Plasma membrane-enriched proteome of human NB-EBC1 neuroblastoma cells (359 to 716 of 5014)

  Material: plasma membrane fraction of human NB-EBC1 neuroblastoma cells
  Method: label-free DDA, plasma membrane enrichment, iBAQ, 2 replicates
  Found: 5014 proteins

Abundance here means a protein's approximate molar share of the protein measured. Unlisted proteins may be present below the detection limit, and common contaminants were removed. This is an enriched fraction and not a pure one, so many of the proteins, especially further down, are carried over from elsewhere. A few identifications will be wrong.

YWHAH: 560 ppm; MDH1: 560 ppm; ATP6V1C1: 560 ppm; TOMM22: 560 ppm; ERP29: 560 ppm; PHGDH: 560 ppm; ARVCF: 560 ppm; EIF5A/EIF5AL1: 550 ppm; SDCBP: 550 ppm; HSPA1B/HSPA1A: 540 ppm; RPL21: 540 ppm; RPL15: 540 ppm; ABHD17B: 530 ppm; CDC42: 530 ppm; STX2: 520 ppm; COX6A1: 520 ppm; SEZ6L2: 520 ppm; CISD2: 520 ppm; TMEM258: 520 ppm; MT-ATP6: 510 ppm; TPT1: 510 ppm; PON2: 510 ppm; PFDN5: 510 ppm; SRP9: 510 ppm; CASK: 510 ppm; GOSR2: 510 ppm; VIM: 510 ppm; RAB1B: 500 ppm; TMT1A: 500 ppm.
STMN1: 500 ppm; ATP5MF: 500 ppm; EMC2: 500 ppm; SLC2A1: 500 ppm; RPS10/RPS10P5: 490 ppm; VAMP2: 490 ppm; STX10: 490 ppm; SLC16A1: 490 ppm; ATL2: 490 ppm; IPO5: 490 ppm; RUVBL1: 490 ppm; ACAT2: 490 ppm; RPL24: 480 ppm; TMEM109: 480 ppm; ARHGDIA: 480 ppm; DCAKD: 480 ppm; RPS25: 480 ppm; CCT8: 480 ppm; TXN: 480 ppm; NSDHL: 480 ppm; HINT1: 470 ppm; SLC25A13: 470 ppm; DHRS7: 470 ppm; PPP2CA: 470 ppm; CPD: 470 ppm; RPS15A: 470 ppm; COX5A: 470 ppm; TCP1: 470 ppm; XRCC6: 470 ppm.
LMAN1: 460 ppm; VAPB: 460 ppm; ANO6: 460 ppm; SCRIB: 460 ppm; SCAMP1: 460 ppm; TPM3: 460 ppm; PACC1: 460 ppm; CHMP5: 460 ppm; RPS3: 460 ppm; TKT: 460 ppm; UBE2L3/UBE2L5: 460 ppm; RPL3: 450 ppm; TMEM127: 450 ppm; MLEC: 450 ppm; ERLIN2: 450 ppm; TPM4: 450 ppm; LBR: 450 ppm; LMAN2: 450 ppm; GNG10: 440 ppm; KIDINS220: 440 ppm; S100A11: 440 ppm; SACM1L: 440 ppm; VPS45: 440 ppm; EBP: 440 ppm; GALNT2: 430 ppm; DDAH1: 430 ppm; JAGN1: 430 ppm; NAPA: 430 ppm; DDAH2: 430 ppm.
CAPZB: 430 ppm; ILVBL: 420 ppm; NUCB2: 420 ppm; TECR: 420 ppm; RPL6: 420 ppm; ELOVL1: 420 ppm; BRI3: 420 ppm; STT3A: 420 ppm; FERMT2: 410 ppm; AGPAT1: 410 ppm; RPL13: 410 ppm; PRKAR1A: 410 ppm; CORO1C: 410 ppm; ITGA6: 410 ppm; MDH2: 410 ppm; CD47: 410 ppm; GDI1: 410 ppm; GDAP1: 410 ppm; TMEM43: 400 ppm; DNM1L: 400 ppm; VDAC2: 400 ppm; RAB11B: 400 ppm; CDC42SE1: 400 ppm; COPZ1: 400 ppm; SYP: 400 ppm; FAIM2: 400 ppm; KRTCAP2: 400 ppm; ABCC1: 400 ppm; MYH9: 400 ppm.
BET1: 400 ppm; TUBB3: 400 ppm; ALDH3A2: 390 ppm; REEP5: 390 ppm; MYADM: 390 ppm; ATP6V0A2: 390 ppm; SEC11A: 390 ppm; ATIC: 390 ppm; NENF: 390 ppm; PRCP: 390 ppm; RDH11: 390 ppm; MOGS: 390 ppm; ALCAM: 390 ppm; STARD3NL: 390 ppm; KRAS: 390 ppm; HNRNPA2B1: 390 ppm; DAD1: 390 ppm; TMEM33: 390 ppm; SEPTIN7: 380 ppm; RPL31: 380 ppm; DNAJA1: 380 ppm; TPI1: 380 ppm; STX12: 380 ppm; SYT11: 380 ppm; LPCAT3: 380 ppm; RPS27: 380 ppm; SEC61B: 380 ppm, detected in 1 of 2; TOMM20: 380 ppm; PCYOX1: 380 ppm.
KHDRBS1: 380 ppm; EZR: 380 ppm; NRAS: 380 ppm; PCBP2: 370 ppm; ST13/ST13P5/ST13P4: 370 ppm; SCCPDH: 370 ppm; EMD: 370 ppm; DDR2: 370 ppm; RPS19: 370 ppm; UQCRH/UQCRHL: 370 ppm; PTBP1: 370 ppm; UFM1: 370 ppm; RPS2: 370 ppm; GNS: 370 ppm; GNAZ: 360 ppm; RPS6: 360 ppm; DERL2: 360 ppm; HSPH1: 360 ppm; RHOG: 360 ppm; SEPTIN6: 360 ppm; MTX2: 360 ppm; ATP5ME: 360 ppm; H2AZ2/H2AZ1: 360 ppm; RPL27: 360 ppm; MT-CO2: 360 ppm; PRXL2A: 350 ppm; RAB3A: 350 ppm; QPRT: 350 ppm; PTGES3: 350 ppm.
MYO1C: 350 ppm; MPP2: 350 ppm; RPS16: 350 ppm; TMEM192: 350 ppm; PALS2: 350 ppm; RPL38: 350 ppm; SLC12A9: 350 ppm; AP2A1: 340 ppm; HSD17B4: 340 ppm; RAB5B: 340 ppm; ARPC4: 340 ppm; ARL1: 340 ppm; YIPF2: 340 ppm; RPL13A: 340 ppm; STIP1: 340 ppm; SLC38A9: 330 ppm; NSF: 330 ppm; RAP2A: 330 ppm; HNRNPU: 330 ppm; NME1: 330 ppm; CAP1: 330 ppm; ALYREF: 330 ppm; ASAH1: 330 ppm; PPP1CC: 330 ppm; ATL1: 320 ppm; CACYBP: 320 ppm; SOAT1: 320 ppm; PGRMC2: 320 ppm; CYCS: 320 ppm.
CADM1: 320 ppm; TSPAN3: 320 ppm; ABRACL: 320 ppm; TOR1AIP2: 320 ppm; PEBP1: 320 ppm; DDRGK1: 320 ppm; HM13: 320 ppm; FKBP8: 320 ppm; DHCR24: 310 ppm; USP5: 310 ppm; AHCY: 310 ppm; NCL: 310 ppm; TNFRSF10B: 310 ppm; KIFBP: 310 ppm; CHP1: 310 ppm; ATP5PO: 310 ppm; COX6B1: 310 ppm; GABARAP/GABARAPL1: 310 ppm, detected in 1 of 2; DHX9: 310 ppm; GNG3: 310 ppm; GPI: 310 ppm; RACK1: 310 ppm; HNRNPM: 310 ppm; CERS2: 310 ppm; RAB3D: 310 ppm; DBI: 310 ppm; NPC1: 310 ppm; LMBRD1: 300 ppm; VBP1: 300 ppm.
ATXN10: 300 ppm; ATP13A1: 300 ppm; SSR1: 290 ppm; BRI3BP: 290 ppm; CAPZA2: 290 ppm; RPS24: 290 ppm; PRKACA: 290 ppm; ATP6AP1: 290 ppm; SYT1: 290 ppm; PTPN1: 290 ppm; ALG11: 290 ppm; DNAJC5: 290 ppm; RHBDD2: 290 ppm; PCYOX1L: 290 ppm; EMC3: 290 ppm; VKORC1L1: 290 ppm; NCLN: 280 ppm; ADD1: 280 ppm; ADPGK: 280 ppm; RAB39B: 280 ppm; TMSB10/TMSB4Y: 280 ppm; HSPE1: 280 ppm; PI4K2A: 280 ppm; CALCOCO2: 280 ppm; LIN7A: 280 ppm; SPCS3: 280 ppm; UBE2G2: 270 ppm; CSNK2A1/CSNK2A3: 270 ppm; SNRPD1: 270 ppm.
FABP6: 270 ppm, detected in 1 of 2; SV2A: 270 ppm; UBTD2: 270 ppm; EFNB1: 270 ppm; ADGRL2: 270 ppm; IPO9: 270 ppm; FKBP4: 270 ppm; RPS26/RPS26P11: 270 ppm; BASP1: 270 ppm; CLIC1: 270 ppm; PTTG1IP: 270 ppm; ACTR2: 260 ppm; RPL5: 260 ppm; RPS4X: 260 ppm; UCHL1: 260 ppm; BOLA2: 260 ppm; CCNY: 260 ppm; CCDC47: 260 ppm; DERL1: 260 ppm; PIP4P1: 260 ppm; GAA: 260 ppm; VTI1A: 260 ppm; LPCAT1: 260 ppm; SVIP: 250 ppm, detected in 1 of 2; VTI1B: 250 ppm; PSMA2: 250 ppm; PIGS: 250 ppm; MGST3: 250 ppm; LSM5: 250 ppm.
SKP1: 250 ppm; FKBP3: 250 ppm; H1-10: 250 ppm; SLC38A1: 250 ppm; STX4: 250 ppm; TSN: 250 ppm; ARF4: 250 ppm; NDFIP1: 250 ppm; ACE: 250 ppm; GOLGA7: 250 ppm; SERBP1: 250 ppm; TOMM40: 250 ppm; RPL36A: 250 ppm, detected in 1 of 2; CRMP1: 250 ppm; GLG1: 250 ppm; HNRNPA1: 250 ppm; DYNLL1: 250 ppm; ARF1/ARF3: 250 ppm; XPO1: 240 ppm; CDC37: 240 ppm; PGD: 240 ppm; DHCR7: 240 ppm; SLC25A5: 240 ppm; TMEM205: 240 ppm; RPL18A: 240 ppm; RP2: 240 ppm; FKBP10: 240 ppm; PIGK: 240 ppm; ILF2: 240 ppm.
CPNE1: 240 ppm; VTA1: 240 ppm; PREB: 240 ppm; CNP: 240 ppm; RTN1: 240 ppm; CACNA2D1: 230 ppm; SPTLC1: 230 ppm; PIP4P2: 230 ppm; UBE2D3/UBE2D2: 230 ppm; SYNCRIP: 230 ppm; LCLAT1: 230 ppm; HSBP1: 230 ppm; ECE1: 230 ppm; BPNT2: 230 ppm; VAMP4: 230 ppm; GPX7: 230 ppm; PAICS: 230 ppm; HMGB1/HMGB1P1: 230 ppm; FARSA: 230 ppm; NDUFS5: 230 ppm; PODXL2: 230 ppm; MAP1B: 230 ppm; NDUFB1: 230 ppm; DYNC1H1: 230 ppm; ODR4: 230 ppm; CSE1L: 230 ppm; CLDND1: 230 ppm; EPB41L2: 220 ppm; LRRC8A: 220 ppm.
DYNLRB1/DYNLRB2: 220 ppm; SUMO2: 220 ppm; CTSC: 220 ppm; RAB27B: 220 ppm; UBA1: 220 ppm; RBP1: 220 ppm; COCH: 220 ppm; SDC1: 220 ppm; FKBP2: 220 ppm; ATP5MG: 220 ppm.